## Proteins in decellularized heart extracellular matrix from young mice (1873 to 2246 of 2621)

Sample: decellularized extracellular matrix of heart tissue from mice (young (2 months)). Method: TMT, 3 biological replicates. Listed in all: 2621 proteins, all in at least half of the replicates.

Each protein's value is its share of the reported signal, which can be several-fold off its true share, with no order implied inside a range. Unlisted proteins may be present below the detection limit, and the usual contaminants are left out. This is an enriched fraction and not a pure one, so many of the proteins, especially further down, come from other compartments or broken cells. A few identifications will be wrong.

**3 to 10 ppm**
- Aasdhppt [Q9CQF6]; annotated in: cytoplasm and cytosol
- Abhd11 [Q8K4F5]; annotated in: mitochondrion
- Acly [Q91V92]; annotated in: cytoplasm and cytosol
- Add1 [Q9QYC0]; annotated in: cytoplasm and cytoskeleton
- Afg2a [Q3UMC0]; annotated in: cytoplasm and mitochondrion
- Agfg2 [Q80WC7]
- Ago2 [Q8CJG0]; annotated in: cytoplasm and p-body
- Agpat1 [O35083]; annotated in: endoplasmic reticulum
- Aip [O08915]; annotated in: cytoplasm
- Akap9 [Q70FJ1]; annotated in: Golgi and cytoplasm
- Aktip [Q64362]; annotated in: cytoplasm and cell membrane
- Alad [P10518]; annotated in: cytoplasm and cytosol
- Aldh18a1 [Q9Z110]; annotated in: mitochondrion
- Aldh1a1 [P24549]; annotated in: cytoplasm and cytosol
- Alg5 [Q9DB25]; annotated in: endoplasmic reticulum
- Alox5 [P48999]; annotated in: cytoplasm and nucleus
- Ambp [Q07456]; annotated in: secreted and endoplasmic reticulum
- Ano10 [Q8BH79]; annotated in: cell membrane
- Anxa1 [P10107]; annotated in: nucleus and cytoplasm
- Ap1g1 [P22892]; annotated in: Golgi and cytoplasmic vesicle
- Ap3m1 [Q9JKC8]; annotated in: Golgi and cytoplasmic vesicle membrane
- Arfip1 [G5E8V9]; annotated in: Golgi
- Arhgap10 [Q6Y5D8]; annotated in: cytoplasm and perinuclear region
- Arhgap26 [Q6ZQ82]; annotated in: cell junction and focal adhesion
- Arhgef1 [Q61210]; annotated in: cytoplasm and membrane
- Arhgef10l [A2AWP8]; annotated in: cytoplasm
- Arhgef12 [Q8R4H2]; annotated in: cytoplasm and membrane
- Arhgef6 [Q8K4I3]; annotated in: cell projection and lamellipodium
- Arvcf [P98203]; annotated in: cell junction and adherens junction
- Asb14 [Q8C6Y6]
- Atl2 [Q6PA06]; annotated in: endoplasmic reticulum
- Atl3 [Q91YH5]; annotated in: endoplasmic reticulum
- Atp2a1 [Q8R429]; annotated in: endoplasmic reticulum and sarcoplasmic reticulum membrane
- Atp2a3 [Q64518]; annotated in: endoplasmic reticulum and sarcoplasmic reticulum membrane
- Atp6v1c1 [Q9Z1G3]; annotated in: cytoplasmic vesicle and secretory vesicle
- Babam2 [Q8K3W0]; annotated in: cytoplasm and nucleus
- Bcas3 [Q8CCN5]; annotated in: nucleus and cytoplasm
- Birc6 [O88738]; annotated in: Golgi and endosome
- Brix1 [Q9DCA5]; annotated in: nucleus and nucleolus
- C1qtnf7 [Q8BVD7]; annotated in: secreted
- C9 [P06683]; annotated in: secreted and target cell membrane
- Cacna1c [Q01815]; annotated in: cell membrane and sarcolemma
- Cand1 [Q6ZQ38]; annotated in: cytoplasm and nucleus
- Capn2 [O08529]; annotated in: cytoplasm and cell membrane
- Capza1 [P47753]; annotated in: cytoplasm and cytoskeleton
- Caskin2 [Q8VHK1]; annotated in: cytoplasm
- Cbx1 [P83917]; annotated in: nucleus
- Cc2d1b [Q8BRN9]; annotated in: nucleus
- Ccdc6 [D3YZP9]; annotated in: cytoplasm and cytoskeleton
- Cd93 [O89103]; annotated in: cell membrane
- Cdh13 [Q9WTR5]; annotated in: cell membrane and cytoplasm
- Cdh2 [P15116]; annotated in: cell membrane and sarcolemma
- Cdkl5 [Q3UTQ8]; annotated in: nucleus and cytoplasm
- Chchd2 [Q9D1L0]; annotated in: nucleus and mitochondrion
- Clic1 [Q9Z1Q5]; annotated in: nucleus and cytoplasm
- Cmtr1 [Q9DBC3]; annotated in: nucleus
- Cnn3 [Q9DAW9]
- Cnpy4 [Q8BQ47]; annotated in: secreted
- Cntn1 [P12960]; annotated in: cell membrane
- Coa5 [Q99M07]
- Cobll1 [Q3UMF0]
- Col18a1 [P39061]; annotated in: secreted and extracellular space
- Coro2b [Q8BH44]; annotated in: cytoplasm and cytoskeleton
- Cox17 [P56394]; annotated in: mitochondrion and cytoplasm
- Cox20 [Q9D7J4]; annotated in: mitochondrion
- Cp [Q61147]; annotated in: secreted
- Crk [Q64010]; annotated in: cytoplasm and cell membrane
- Crybg3 [Q80W49]
- Csk [P41241]; annotated in: cytoplasm and cell membrane
- Csnk2a1 [Q60737]; annotated in: nucleus
- Ctc1 [Q5SUQ9]; annotated in: nucleus and chromosome
- Ctsb [P10605]; annotated in: lysosome and melanosome
- Ctsf [Q9R013]; annotated in: lysosome
- Cul4a [Q3TCH7]
- Cybc1 [Q3TYS2]; annotated in: endoplasmic reticulum
- Dars2 [Q8BIP0]; annotated in: mitochondrion
- Dctn5 [Q9QZB9]; annotated in: cytoplasm and cytoskeleton
- Dctn6 [Q9WUB4]; annotated in: cytoplasm and cytoskeleton
- Ddah2 [Q99LD8]; annotated in: cytoplasm and mitochondrion
- Ddi2 [A2ADY9]; annotated in: cytoplasm and cytosol
- Ddo [Q922Z0]; annotated in: peroxisome and cytoplasm
- Dennd4c [A6H8H2]; annotated in: cytoplasmic vesicle membrane and cell membrane
- Dhdh [Q9DBB8]
- Dis3 [Q9CSH3]; annotated in: cytoplasm and nucleus
- Dlg1 [Q811D0]; annotated in: cell membrane and basolateral cell membrane
- Dnajb11 [Q99KV1]; annotated in: endoplasmic reticulum
- Dnajb5 [O89114]
- Dnm3 [Q8BZ98]; annotated in: cytoplasm and cytoskeleton
- Dnpep [Q9Z2W0]; annotated in: cytoplasm
- Dock6 [Q8VDR9]; annotated in: cytoplasm and perinuclear region
- Dok7 [Q18PE0]; annotated in: cell membrane and synapse
- Dpm1 [O70152]; annotated in: endoplasmic reticulum
- Dusp3 [Q9D7X3]; annotated in: nucleus and cytoplasm
- Ears2 [Q9CXJ1]; annotated in: mitochondrion
- Eea1 [Q8BL66]; annotated in: cytoplasm and early endosome membrane
- Efl1 [Q8C0D5]
- Egln1 [Q91YE3]; annotated in: cytoplasm and nucleus
- Ehbp1l1 [Q99MS7]; annotated in: endosome and recycling endosome
- Eif2b2 [Q99LD9]; annotated in: cytoplasm and cytosol
- Eif3m [Q99JX4]; annotated in: cytoplasm
- Eif5 [P59325]; annotated in: cytoplasm
- Emc8 [O70378]; annotated in: endoplasmic reticulum
- Emc9 [Q9DB76]; annotated in: endoplasmic reticulum
- Emd [O08579]; annotated in: nucleus
- Eml2 [Q7TNG5]; annotated in: cytoplasm and cytoskeleton
- Eml4 [Q3UMY5]; annotated in: cytoplasm and cytoskeleton
- Epb41l3 [Q9WV92]; annotated in: cytoplasm and cytoskeleton
- Epb42 [P49222]; annotated in: cell membrane and cytoplasm
- Eps15l1 [Q60902]; annotated in: cell membrane and nucleus
- Eri3 [Q8C460]
- Erp29 [P57759]; annotated in: endoplasmic reticulum and melanosome
- Exoc1 [Q8R3S6]; annotated in: midbody and midbody ring
- Exoc4 [O35382]; annotated in: midbody and midbody ring
- Exosc8 [Q9D753]; annotated in: cytoplasm and nucleus
- Fads3 [Q9JJE7]; annotated in: endoplasmic reticulum
- Faf1 [P54731]; annotated in: nucleus
- Fars2 [Q99M01]; annotated in: mitochondrion
- Fastkd2 [Q922E6]; annotated in: mitochondrion
- Fhl1 [P97447]; annotated in: cytoplasm and nucleus
- Fkbp1a [P26883]; annotated in: cytoplasm and cytosol
- Fkbp4 [P30416]; annotated in: cytoplasm and cytosol
- Fkbp5 [Q64378]; annotated in: cytoplasm and nucleus
- Fmnl3 [Q6ZPF4]; annotated in: cytoplasm and cell membrane
- Fth1 [P09528]; annotated in: cytoplasm and cytoplasmic vesicle
- Gcat [O88986]; annotated in: mitochondrion and nucleus
- Gfod1 [Q3UHD2]; annotated in: secreted
- Gfpt2 [Q9Z2Z9]
- Glyr1 [Q922P9]; annotated in: nucleus and chromosome
- Gmppa [Q922H4]; annotated in: cytoplasm
- Gmppb [Q8BTZ7]; annotated in: cytoplasm
- Gna11 [P21278]; annotated in: cell membrane and cytoplasm
- Gna12 [P27600]; annotated in: cell membrane and lateral cell membrane
- Gna13 [P27601]; annotated in: membrane and melanosome
- Gpat3 [Q8C0N2]; annotated in: endoplasmic reticulum
- Gpx7 [Q99LJ6]; annotated in: secreted
- Grb10 [Q60760]; annotated in: cytoplasm
- Gstp1 [P19157]; annotated in: cytoplasm and mitochondrion
- Gtpbp6 [Q3U6U5]
- Gtpbp8 [Q9CY28]
- Hars1 [Q61035]; annotated in: cytoplasm
- Hdac2 [P70288]; annotated in: nucleus and cytoplasm
- Hdac6 [Q9Z2V5]; annotated in: cytoplasm and cytoskeleton
- Hip1r [Q9JKY5]; annotated in: cytoplasm and perinuclear region
- Hnrnph2 [P70333]; annotated in: nucleus and nucleoplasm
- Hnrnpul1 [Q8VDM6]; annotated in: nucleus
- Hras [Q61411]; annotated in: cell membrane and Golgi
- Ifi204 [P0DOV2]; annotated in: nucleus and nucleolus
- Iqsec1 [Q8R0S2]; annotated in: cytoplasm and nucleus
- Itgb1 [P09055]; annotated in: cell membrane and cell projection
- Itpr2 [Q9Z329]; annotated in: endoplasmic reticulum and cytoplasmic vesicle
- Jam2 [Q9JI59]; annotated in: cell membrane and cell junction
- Jmy [Q9QXM1]; annotated in: nucleus and cytoplasmic vesicle
- Kank3 [Q9Z1P7]
- Kif2a [P28740]; annotated in: cytoplasm and cytoskeleton
- Krt7 [Q9DCV7]
- Ldhd [Q7TNG8]; annotated in: mitochondrion
- Lipt1 [Q8VCM4]; annotated in: mitochondrion
- Lman2 [Q9DBH5]; annotated in: Golgi
- Lmcd1 [Q8VEE1]; annotated in: cytoplasm and nucleus
- Lnpep [Q8C129]; annotated in: cell membrane and endomembrane system
- Lrrc8c [Q8R502]; annotated in: cell membrane and endoplasmic reticulum
- Ltf [P08071]; annotated in: secreted and cytoplasmic granule
- Lypla1 [P97823]; annotated in: cytoplasm and cell membrane
- Mad1l1 [Q9WTX8]; annotated in: nucleus and chromosome
- Magt1 [Q9CQY5]; annotated in: cell membrane and endoplasmic reticulum
- Maip1 [Q8BHE8]; annotated in: mitochondrion
- Map1lc3b [Q9CQV6]; annotated in: cytoplasmic vesicle and autophagosome membrane
- Map2k1 [P31938]; annotated in: cytoplasm and cytoskeleton
- Map2k2 [Q63932]; annotated in: cytoplasm and membrane
- Mapk3 [Q63844]; annotated in: cytoplasm and nucleus
- Mapkapk2 [P49138]; annotated in: cytoplasm and nucleus
- Mark2 [Q05512]; annotated in: cell membrane and lateral cell membrane
- Mast2 [Q60592]; annotated in: membrane and cytoplasm
- Mbnl2 [Q8C181]; annotated in: nucleus and cytoplasm
- Mdp1 [Q9D967]
- Me1 [P06801]; annotated in: cytoplasm
- Mef2d [Q63943]; annotated in: nucleus
- Mfge8 [P21956]; annotated in: membrane and secreted
- Mgst1 [Q91VS7]; annotated in: endoplasmic reticulum and mitochondrion
- Mitf [Q08874]; annotated in: nucleus and cytoplasm
- Mkrn2 [Q9ERV1]; annotated in: cytoplasm and nucleus
- Mmab [Q9D273]; annotated in: mitochondrion
- Mpi [Q924M7]; annotated in: cytoplasm
- Mpst [Q99J99]; annotated in: cytoplasm and mitochondrion
- Mrm1 [Q99J25]; annotated in: mitochondrion
- Mrpl10 [Q3TBW2]; annotated in: mitochondrion
- Mrpl38 [Q8K2M0]; annotated in: mitochondrion
- Mrpl44 [Q9CY73]; annotated in: mitochondrion
- Mrpl46 [Q9EQI8]; annotated in: mitochondrion
- Mrpl49 [Q9CQ40]; annotated in: mitochondrion
- Mrpl55 [Q9CZ83]; annotated in: mitochondrion
- Mrps16 [Q9CPX7]; annotated in: mitochondrion
- Mrps21 [P58059]; annotated in: mitochondrion
- Mrps23 [Q8VE22]; annotated in: mitochondrion
- Mrps28 [Q9CY16]; annotated in: mitochondrion
- Mrps6 [P58064]; annotated in: mitochondrion
- Mrps9 [Q9D7N3]; annotated in: mitochondrion
- Msi2 [Q920Q6]; annotated in: cytoplasm
- Msrb2 [Q78J03]; annotated in: mitochondrion
- Msrb3 [Q8BU85]; annotated in: endoplasmic reticulum
- Mtfr1l [Q9CWE0]; annotated in: mitochondrion
- Mtmr1 [Q9Z2C4]; annotated in: cell membrane and cytoplasm
- Mtpap [Q9D0D3]; annotated in: cytoplasm and mitochondrion
- Myl6 [Q60605]
- Myo1e [E9Q634]; annotated in: cytoplasm and cell junction
- Myo9b [Q9QY06]; annotated in: cytoplasm and cell cortex
- Myof [Q69ZN7]; annotated in: cell membrane and nucleus
- Nae1 [Q8VBW6]; annotated in: cell membrane
- Naprt [Q8CC86]; annotated in: cytoplasm and cytosol
- Nars1 [Q8BP47]; annotated in: cytoplasm
- Ndufaf2 [Q59J78]; annotated in: mitochondrion
- Ndufaf5 [A2APY7]; annotated in: mitochondrion
- Nfib [P97863]; annotated in: nucleus
- Nfic [P70255]; annotated in: nucleus
- Nfkb1 [P25799]; annotated in: cytoplasm and nucleus
- Nherf2 [Q9JHL1]; annotated in: endomembrane system and nucleus
- Nkiras2 [Q9CR56]; annotated in: cytoplasm
- Nmt1 [O70310]; annotated in: cytoplasm and cytosol
- Nop16 [Q9CPT5]; annotated in: nucleus and nucleolus
- Nop58 [Q6DFW4]; annotated in: nucleus and nucleolus
- Nt5c1a [A3KFX0]; annotated in: cytoplasm
- Ntpcr [Q9CQA9]
- Nudt19 [P11930]; annotated in: peroxisome
- Nudt21 [Q9CQF3]; annotated in: nucleus and cytoplasm
- Oga [Q9EQQ9]; annotated in: cytoplasm and nucleus
- Ogt [Q8CGY8]; annotated in: cytoplasm and nucleus
- Osbpl11 [Q8CI95]; annotated in: late endosome membrane and Golgi
- Osbpl8 [B9EJ86]; annotated in: endoplasmic reticulum and nucleus
- Pak2 [Q8CIN4]; annotated in: cytoplasm and nucleus
- Pard3 [Q99NH2]; annotated in: cytoplasm and endomembrane system
- Parvb [Q9ES46]; annotated in: cell junction and focal adhesion
- Pcbp4 [P57724]; annotated in: cytoplasm
- Pcmt1 [P23506]; annotated in: cytoplasm and cytosol
- Pcyt2 [Q922E4]
- Pdpk1 [Q9Z2A0]; annotated in: cytoplasm and nucleus
- Pdzk1 [Q9JIL4]; annotated in: membrane and cell membrane
- Pebp1 [P70296]; annotated in: cytoplasm
- Pelo [Q80X73]; annotated in: cytoplasm
- Pgam5 [Q8BX10]; annotated in: mitochondrion
- Pigk [Q9CXY9]; annotated in: endoplasmic reticulum
- Pip4k2c [Q91XU3]; annotated in: endoplasmic reticulum and cytoplasm
- Pitrm1 [Q8K411]; annotated in: mitochondrion
- Pkn1 [P70268]; annotated in: cytoplasm and nucleus
- Poldip2 [Q91VA6]; annotated in: mitochondrion and nucleus
- Pon3 [Q62087]; annotated in: secreted and extracellular space
- Por [P37040]; annotated in: endoplasmic reticulum
- Ppfibp2 [O35711]
- Ppid [Q9CR16]; annotated in: cytoplasm and nucleus
- Ppm1a [P49443]; annotated in: nucleus and cytoplasm
- Ppp5c [Q60676]; annotated in: nucleus and cytoplasm
- Ppt1 [O88531]; annotated in: lysosome and secreted
- Prkaa1 [Q5EG47]; annotated in: cytoplasm and nucleus
- Prkag1 [O54950]
- Prkg1 [P0C605]; annotated in: cytoplasm
- Prpf3 [Q922U1]; annotated in: nucleus
- Prpf40a [Q9R1C7]; annotated in: nucleus
- Psma1 [Q9R1P4]; annotated in: cytoplasm and nucleus
- Psma4 [Q9R1P0]; annotated in: cytoplasm and nucleus
- Psmb1 [O09061]; annotated in: cytoplasm and nucleus
- Psmc3 [O88685]; annotated in: cytoplasm and nucleus
- Psmc4 [P54775]; annotated in: cytoplasm and nucleus
- Psmd2 [Q8VDM4]
- Ptbp3 [Q8BHD7]
- Ptcd2 [Q8R3K3]; annotated in: mitochondrion
- Ptcd3 [Q14C51]; annotated in: mitochondrion
- Ptges2 [Q8BWM0]; annotated in: Golgi and nucleus
- Ptgr2 [Q8VDQ1]; annotated in: cytoplasm
- Ptpn21 [Q62136]; annotated in: cytoplasm and cytoskeleton
- Ptpn23 [Q6PB44]; annotated in: nucleus and cytoplasm
- Ptx3 [P48759]; annotated in: secreted
- Pum2 [Q80U58]; annotated in: cytoplasm and cytoplasmic granule
- Q8C3W1 – Uncharacterized protein C1orf198 homolog; annotated in: cytoplasm
- Qrsl1 [Q9CZN8]; annotated in: mitochondrion
- Rabl3 [Q9D4V7]
- Ralyl [Q8BTF8]
- Rbms1 [Q91W59]; annotated in: nucleus
- Rbmxl1 [Q91VM5]; annotated in: nucleus
- Rdh14 [Q9ERI6]
- Rhot2 [Q8JZN7]; annotated in: mitochondrion
- Rnf123 [Q5XPI3]; annotated in: cytoplasm
- Rnf213 [E9Q555]; annotated in: cytoplasm and cytosol
- Rnmt [Q9D0L8]; annotated in: nucleus
- Rock1 [P70335]; annotated in: cytoplasm and cytoskeleton
- Rras [P10833]; annotated in: cell membrane
- Ruvbl1 [P60122]; annotated in: nucleus and nucleoplasm
- Safb [D3YXK2]; annotated in: nucleus
- Scyl2 [Q8CFE4]; annotated in: cytoplasmic vesicle and clathrin-coated vesicle
- Sdhc [Q9CZB0]; annotated in: mitochondrion
- Sec11a [Q9R0P6]; annotated in: endoplasmic reticulum
- Sec22a [Q8BH47]; annotated in: endoplasmic reticulum
- Sec63 [Q8VHE0]; annotated in: endoplasmic reticulum
- Sephs2 [P97364]
- Serpinf1 [P97298]; annotated in: secreted and melanosome
- Sfxn1 [Q99JR1]; annotated in: mitochondrion
- Sh3gl1 [Q62419]; annotated in: cytoplasm and early endosome membrane
- Slc25a16 [Q8C0K5]; annotated in: mitochondrion
- Slc25a24 [Q8BMD8]; annotated in: mitochondrion
- Slc25a35 [Q5SWT3]; annotated in: mitochondrion
- Slc2a1 [P17809]; annotated in: cell membrane and photoreceptor inner segment
- Slfn5 [Q8CBA2]
- Slirp [Q9D8T7]; annotated in: mitochondrion and nucleus
- Slmap [Q3URD3]; annotated in: cell membrane and sarcolemma
- Smad3 [Q8BUN5]; annotated in: cytoplasm and nucleus
- Smarca1 [Q6PGB8]; annotated in: nucleus
- Smc3 [Q9CW03]; annotated in: nucleus and chromosome
- Smchd1 [Q6P5D8]; annotated in: chromosome
- Smpd2 [O70572]; annotated in: cell membrane
- Smu1 [Q3UKJ7]; annotated in: cytoplasm and nucleus
- Snap47 [Q8R570]; annotated in: endomembrane system and cytoplasm
- Snrnp200 [Q6P4T2]; annotated in: nucleus
- Snrpb [P27048]; annotated in: cytoplasm and cytosol
- Snrpg [P62309]; annotated in: cytoplasm and cytosol
- Snu13 [Q9D0T1]; annotated in: nucleus and nucleolus
- Snx18 [Q91ZR2]; annotated in: endomembrane system and endosome membrane
- Snx5 [Q9D8U8]; annotated in: endosome and early endosome
- Snx9 [Q91VH2]; annotated in: cytoplasmic vesicle membrane and cell membrane
- Sord [Q64442]; annotated in: mitochondrion and cell projection
- Spast [Q9QYY8]; annotated in: membrane and endoplasmic reticulum
- Spta1 [P08032]; annotated in: cytoplasm and cytoskeleton
- Sri [Q6P069]; annotated in: cytoplasm and sarcoplasmic reticulum membrane
- Srp54 [P14576]; annotated in: nucleus and cytoplasm
- Stam [P70297]; annotated in: cytoplasm and early endosome membrane
- Stam2 [O88811]; annotated in: cytoplasm and early endosome membrane
- Stat2 [Q9WVL2]; annotated in: cytoplasm and nucleus
- Stau1 [Q9Z108]; annotated in: cytoplasm and rough endoplasmic reticulum
- Steap3 [Q8CI59]; annotated in: endosome membrane
- Stk11 [Q9WTK7]; annotated in: nucleus and cytoplasm
- Stk38l [Q7TSE6]; annotated in: cytoplasm and cytoskeleton
- Strn3 [Q9ERG2]; annotated in: cytoplasm and membrane
- Stx12 [Q9ER00]; annotated in: endosome membrane and Golgi
- Stx18 [Q8VDS8]; annotated in: endoplasmic reticulum and Golgi
- Sub1 [P11031]; annotated in: nucleus
- Sumo1 [P63166]; annotated in: nucleus and cytoplasm
- Sun1 [Q9D666]; annotated in: nucleus and cytoplasmic vesicle
- Syk [P48025]; annotated in: cell membrane and cytoplasm
- Tap1 [P21958]; annotated in: endoplasmic reticulum
- Tax1bp1 [Q3UKC1]; annotated in: cytoplasm and mitochondrion
- Tcerg1 [Q8CGF7]; annotated in: nucleus
- Tfb1m [Q8JZM0]; annotated in: mitochondrion
- Timm22 [Q9CQ85]; annotated in: mitochondrion
- Tk2 [Q9R088]; annotated in: mitochondrion
- Tmem263 [Q9DAM7]; annotated in: membrane
- Tmem38b [Q9DAV9]; annotated in: endoplasmic reticulum
- Tmod3 [Q9JHJ0]; annotated in: cytoplasm and cytoskeleton
- Tmpo [Q61029]; annotated in: nucleus and chromosome
- Tmx3 [Q8BXZ1]; annotated in: endoplasmic reticulum
- Tnc [Q80YX1]; annotated in: secreted and extracellular space
- Tnpo1 [Q8BFY9]; annotated in: cytoplasm and nucleus
- Tnrc6b [Q8BKI2]; annotated in: cytoplasm and p-body
- Tns3 [Q5SSZ5]; annotated in: cell junction and focal adhesion
- Top2b [Q64511]; annotated in: nucleus and nucleolus
- Tpp1 [O89023]; annotated in: lysosome and melanosome
- Tppp [Q7TQD2]; annotated in: Golgi and cytoplasm
- Tppp3 [Q9CRB6]; annotated in: cytoplasm and cytoskeleton
- Trappc10 [Q3TLI0]; annotated in: Golgi
- Trim7 [Q923T7]; annotated in: nucleus and cytoplasm
- Tubb1 [A2AQ07]; annotated in: cytoplasm and cytoskeleton
- Txnip [Q8BG60]; annotated in: cytoplasm
- Txnl1 [Q8CDN6]; annotated in: cytoplasm and nucleus
- Ube3a [O08759]; annotated in: cytoplasm and nucleus
- Ubtf [P25976]; annotated in: nucleus and nucleolus
- Ufl1 [Q8CCJ3]; annotated in: endoplasmic reticulum and cytoplasm
- Usp15 [Q8R5H1]; annotated in: cytoplasm and nucleus
- Vcpip1 [Q8CDG3]; annotated in: nucleus and cytoplasm
- Vps45 [P97390]; annotated in: Golgi and endosome membrane
- Vps4a [Q8VEJ9]; annotated in: late endosome membrane and midbody
- Vps4b [P46467]; annotated in: late endosome membrane
- Wbp2 [P97765]; annotated in: cytoplasm and nucleus
- Wdr5 [P61965]; annotated in: nucleus
- Wwp1 [Q8BZZ3]; annotated in: cytoplasm and cell membrane
- Xrn1 [P97789]; annotated in: cytoplasm
- Ykt6 [Q9CQW1]; annotated in: cytoplasm and cytosol
- Zc3h15 [Q3TIV5]; annotated in: cytoplasm and nucleus
- Zfp11 [P10751]; annotated in: nucleus